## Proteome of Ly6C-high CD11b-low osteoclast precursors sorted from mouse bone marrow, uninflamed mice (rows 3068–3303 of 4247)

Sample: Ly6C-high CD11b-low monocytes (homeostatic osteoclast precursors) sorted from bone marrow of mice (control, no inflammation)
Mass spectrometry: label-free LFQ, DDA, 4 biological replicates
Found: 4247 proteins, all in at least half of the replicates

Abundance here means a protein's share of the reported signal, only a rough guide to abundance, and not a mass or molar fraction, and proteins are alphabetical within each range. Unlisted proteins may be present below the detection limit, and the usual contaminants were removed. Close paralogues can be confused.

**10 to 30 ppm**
gene	name
Acad8	Isobutyryl-CoA dehydrogenase, mitochondrial
Acsf2	Medium-chain acyl-CoA ligase ACSF2, mitochondrial
Acsl4	Long-chain-fatty-acid--CoA ligase 4
Adi1	Acireductone dioxygenase
Ado	2-aminoethanethiol dioxygenase
Agl	Glycogen debranching enzyme
Ak3	GTP:AMP phosphotransferase AK3, mitochondrial
Ampd3	AMP deaminase 3
Anapc4	Anaphase-promoting complex subunit 4
Anapc5	Anaphase-promoting complex subunit 5
Apba1	Amyloid-beta A4 precursor protein-binding family A member 1
Apoe	Apolipoprotein E
Armc8	Armadillo repeat-containing protein 8
Atf7	Cyclic AMP-dependent transcription factor ATF-7
Atp2b4	Plasma membrane calcium-transporting ATPase 4
Bckdk	Branched-chain alpha-ketoacid dehydrogenase kinase
Bod1l	Biorientation of chromosomes in cell division protein 1-like 1
C1d	Nuclear nucleic acid-binding protein C1D
Casc3	Protein CASC3
Ccdc51	Mitochondrial potassium channel
Ccz1	Vacuolar fusion protein CCZ1 homolog
Cdk13	Cyclin-dependent kinase 13
Cdk4	Cyclin-dependent kinase 4
Cdk5	Cyclin-dependent kinase 5
Cep128	Centrosomal protein of 128 kDa
Cers5	Ceramide synthase 5
Cert1	Ceramide transfer protein
Cgas	Cyclic GMP-AMP synthase
Chaf1b	Chromatin assembly factor 1 subunit B
Chid1	Chitinase domain-containing protein 1
Churc1	Protein Churchill
Ciao2a	Cytosolic iron-sulfur assembly component 2A
Clec10a	C-type lectin domain family 10 member A
Clec4a	C-type lectin domain family 4 member A
Commd3	COMM domain-containing protein 3
Cox15	Heme A synthase COX15
Ctu2	Cytoplasmic tRNA 2-thiolation protein 2
Cyb5r1	NADH-cytochrome b5 reductase 1
Cyth1	Cytohesin-1
Czib	CXXC motif containing zinc binding protein
Dad1	Dolichyl-diphosphooligosaccharide--protein glycosyltransferase subunit DAD1
Dap	Death-associated protein 1
Dcaf13	DDB1- and CUL4-associated factor 13
Ddx41	Probable ATP-dependent RNA helicase DDX41
Ddx54	ATP-dependent RNA helicase DDX54
Ddx56	Probable ATP-dependent RNA helicase DDX56
Dennd4c	DENN domain-containing protein 4C
Derpc	Decreased expression in renal and prostate cancer protein
Dlgap5	Disks large-associated protein 5
Dock1	Dedicator of cytokinesis protein 1
Dock7	Dedicator of cytokinesis protein 7
Dpp4	Dipeptidyl peptidase 4
Dynll2	Dynein light chain 2, cytoplasmic
Eif2b1	Translation initiation factor eIF2B subunit alpha
Eipr1	EARP and GARP complex-interacting protein 1
Elp2	Elongator complex protein 2
Esf1	ESF1 homolog
Exoc2	Exocyst complex component 2
Exoc4	Exocyst complex component 4
Exosc4	Exosome complex component RRP41
Fam76a	Protein FAM76A
Fbxo28	F-box only protein 28
Fgr	Tyrosine-protein kinase Fgr
Fnta	Protein farnesyltransferase/geranylgeranyltransferase type-1 subunit alpha
Fto	Alpha-ketoglutarate-dependent dioxygenase FTO
Gabpb2	GA-binding protein subunit beta-2
Gbe1	1,4-alpha-glucan-branching enzyme
Gcdh	Glutaryl-CoA dehydrogenase, mitochondrial
Get4	Golgi to ER traffic protein 4 homolog
Gins3	DNA replication complex GINS protein PSF3
Gipc1	PDZ domain-containing protein GIPC1
Gnas	Guanine nucleotide-binding protein G(s) subunit alpha isoforms XLas
Gns	N-acetylglucosamine-6-sulfatase
Golga3	Golgin subfamily A member 3
Golgb1	Golgin B1
Golim4	Golgi integral membrane protein 4
Golph3	Golgi phosphoprotein 3
Gosr1	Golgi SNAP receptor complex member 1
Gpalpp1	GPALPP motifs-containing protein 1
Gpkow	G-patch domain and KOW motifs-containing protein
Grwd1	Glutamate-rich WD repeat-containing protein 1
Gtf3c3	General transcription factor IIIC, polypeptide 3
H2bu2/H2bc26/H2bc21	H2B.U histone 2
Haao	3-hydroxyanthranilate 3,4-dioxygenase
Haus6	HAUS augmin-like complex, subunit 6
Hccs	Holocytochrome c-type synthase
Heatr3	HEAT repeat-containing protein 3
Hexim1	Protein HEXIM1
Hltf	Helicase-like transcription factor
Idi1	Isopentenyl-diphosphate Delta-isomerase 1
Ints9	Integrator complex subunit 9
Ipo11	Importin-11
Isy1	Pre-mRNA-splicing factor ISY1 homolog
Ivns1abp	Influenza virus NS1A-binding protein homolog
Jarid2	Protein Jumonji
Lgals9	Galectin-9
Lman2l	VIP36-like protein
Lnpk	Endoplasmic reticulum junction formation protein lunapark
Mafg	Transcription factor MafG
Marchf5	E3 ubiquitin-protein ligase MARCHF5
Mefv	Pyrin
Mettl1	tRNA (guanine-N(7)-)-methyltransferase
Mob2	MOB kinase activator 2
Mpdu1	Mannose-P-dolichol utilization defect 1 protein
Mrpl1	Large ribosomal subunit protein uL1m
Mrpl10	Large ribosomal subunit protein uL10m
Mrpl15	Large ribosomal subunit protein uL15m
Mrpl39	Large ribosomal subunit protein mL39
Mrpl41	Large ribosomal subunit protein mL41
Mrpl45	Large ribosomal subunit protein mL45
Mrpl48	Large ribosomal subunit protein mL48
Mrps2	Small ribosomal subunit protein uS2m
Mrps26	Small ribosomal subunit protein mS26
Mrps28	Small ribosomal subunit protein bS1m
Mrps34	Small ribosomal subunit protein mS34
Mrps35	Small ribosomal subunit protein mS35
Mtmr6	Phosphatidylinositol-3,5-bisphosphate 3-phosphatase MTMR6
Nck1	SH2/SH3 adapter protein Nck1
Ndufa3	NADH dehydrogenase [ubiquinone] 1 alpha subcomplex subunit 3
Ndufv3	NADH dehydrogenase [ubiquinone] flavoprotein 3, mitochondrial
Nfyc	Nuclear transcription factor Y subunit gamma
Ninj1	Ninjurin-1
Nln	Neurolysin, mitochondrial
Noc2l	Nucleolar complex protein 2 homolog
Nol9	Polynucleotide 5'-hydroxyl-kinase NOL9
Nsmce2	E3 SUMO-protein ligase NSE2
Nt5dc2	5'-nucleotidase domain containing 2
Nudcd1	NudC domain-containing protein 1
Nudt4/Nudt11/Nudt10	Diphosphoinositol polyphosphate phosphohydrolase 2
Nup37	Nucleoporin Nup37
Nup43	Nucleoporin Nup43
Oard1	ADP-ribose glycohydrolase OARD1
Orai1	Calcium release-activated calcium channel protein 1
Pam16	Mitochondrial import inner membrane translocase subunit TIM16
Parp3	Protein mono-ADP-ribosyltransferase PARP3
Parvb	Beta-parvin
Patl1	Protein PAT1 homolog 1
Pex14	Peroxisomal membrane protein PEX14
Phax	Phosphorylated adapter RNA export protein
Phf3	PHD finger protein 3
Pik3r4	Phosphoinositide 3-kinase regulatory subunit 4
Plcb2	1-phosphatidylinositol 4,5-bisphosphate phosphodiesterase beta-2
Pml	Protein PML
Polr1b	DNA-directed RNA polymerase I subunit RPA2
Polr2j	DNA-directed RNA polymerase II subunit RPB11
Ppip5k2	Inositol hexakisphosphate and diphosphoinositol-pentakisphosphate kinase 2
Ppm1b	Protein phosphatase 1B
Ppp3cb	Serine/threonine-protein phosphatase 2B catalytic subunit beta isoform
Ppp4r3b	Serine/threonine-protein phosphatase 4 regulatory subunit 3B
Prkar2a	cAMP-dependent protein kinase type II-alpha regulatory subunit
Prpf18	Pre-mRNA-splicing factor 18
Ptcd3	Small ribosomal subunit protein mS39
Pts	6-pyruvoyl tetrahydrobiopterin synthase
Q3TQI7	Splicing factor C9orf78 homolog
Q9D937	Uncharacterized protein C11orf98 homolog
Rab43	Ras-related protein Rab-43
Rabl6	Rab-like protein 6
Rala	Ras-related protein Ral-A
Rbm4b/Rbm4	RNA-binding protein 4B
Rbms1	RNA-binding motif, single-stranded-interacting protein 1
Rcor1	REST corepressor 1
Relch	RAB11-binding protein RELCH
Riox1	Ribosomal oxygenase 1
Rnf2	E3 ubiquitin-protein ligase RING2
Rps6ka4	Ribosomal protein S6 kinase alpha-4
Rras	Ras-related protein R-Ras
Samsn1	SAM domain-containing protein SAMSN-1
Sbf1	Myotubularin-related protein 5
Sbno1	Protein strawberry notch homolog 1
Scaf4	SR-related and CTD-associated factor 4
Scaf8	SR-related and CTD-associated factor 8
Scarb1	Scavenger receptor class B member 1
Scly	Selenocysteine lyase
Scrib	Protein scribble homolog
Scyl2	SCY1-like protein 2
Sel1l	Protein sel-1 homolog 1
Selenot	Thioredoxin reductase-like selenoprotein T
Sephs2	Selenide, water dikinase 2
Setd1a	Histone-lysine N-methyltransferase SETD1A
Sike1	Suppressor of IKBKE 1
Slc12a9	Solute carrier family 12 member 9
Slc15a4	Solute carrier family 15 member 4
Slc9a1	Sodium/hydrogen exchanger 1
Slfn1	Schlafen family member 1
Smarcal1	SWI/SNF-related matrix-associated actin-dependent regulator of chromatin subfamily A-like protein 1
Smc6	Structural maintenance of chromosomes protein 6
Snx4	Sorting nexin-4
Spag9	C-Jun-amino-terminal kinase-interacting protein 4
Srbd1	S1 RNA-binding domain-containing protein 1
Surf6	Surfeit locus protein 6
Synj2bp	Synaptojanin-2-binding protein
Tamm41	Phosphatidate cytidylyltransferase, mitochondrial
Tbce	Tubulin-specific chaperone E
Tbk1	Serine/threonine-protein kinase TBK1
Tdrd7	Tudor domain-containing protein 7
Terf2ip	Telomeric repeat-binding factor 2-interacting protein 1
Thap11	THAP domain-containing protein 11
Thoc3	THO complex subunit 3
Thyn1	Thymocyte nuclear protein 1
Tifab	TRAF-interacting protein with FHA domain-containing protein B
Timm10	Mitochondrial import inner membrane translocase subunit Tim10
Tipin	TIMELESS-interacting protein
Tkfc	Triokinase/FMN cyclase
Tlr9	Toll-like receptor 9
Tmem11	Transmembrane protein 11, mitochondrial
Tmx2	Thioredoxin-related transmembrane protein 2
Tor3a	Torsin-3A
Tprg1l	Tumor protein p63-regulated gene 1-like protein
Trappc11	Trafficking protein particle complex subunit 11
Trappc5	Trafficking protein particle complex subunit 5
Trappc9	Trafficking protein particle complex subunit 9
Trim30a	Tripartite motif-containing protein 30A
Trim33	E3 ubiquitin-protein ligase TRIM33
Trmt1l	tRNA (guanine(27)-N(2))-dimethyltransferase
Tubgcp3	Gamma-tubulin complex component 3
Tyw1	S-adenosyl-L-methionine-dependent tRNA 4-demethylwyosine synthase TYW1
Ubfd1	Ubiquitin domain-containing protein UBFD1
Vamp7	Vesicle-associated membrane protein 7
Vps16	Vacuolar protein sorting-associated protein 16 homolog
Vps18	Vacuolar protein sorting-associated protein 18 homolog
Vps33b	Vacuolar protein sorting-associated protein 33B
Vps35l	VPS35 endosomal protein-sorting factor-like
Wbp4	WW domain-binding protein 4
Wdr74	WD repeat-containing protein 74
Wdr75	WD repeat-containing protein 75
Yipf5	Protein YIPF5
Ythdf3	YTH domain-containing family protein 3
Zbtb7a	Zinc finger and BTB domain-containing protein 7A
Zc3h14	Zinc finger CCCH domain-containing protein 14
Zdhhc13	Palmitoyltransferase ZDHHC13
Zfp36l2	mRNA decay activator protein ZFP36L2
Zfx	Zinc finger X-chromosomal protein
Znf143	Zinc finger protein 143
Znf512	Zinc finger protein 512
Znf622	Cytoplasmic 60S subunit biogenesis factor ZNF622
Znf787	Zinc finger protein 787